# fhl3a – Four and a half LIM domains 3a, Danio rerio [E7EZP9]

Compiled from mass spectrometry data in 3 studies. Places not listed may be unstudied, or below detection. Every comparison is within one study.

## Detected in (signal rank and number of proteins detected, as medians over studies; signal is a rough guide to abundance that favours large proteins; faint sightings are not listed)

* PAC2 cells  #1500 of 6400 (1 study)
* larva  #3300 of 6000 (1 study)
* larval trunk  #3500 of 5700 (1 study)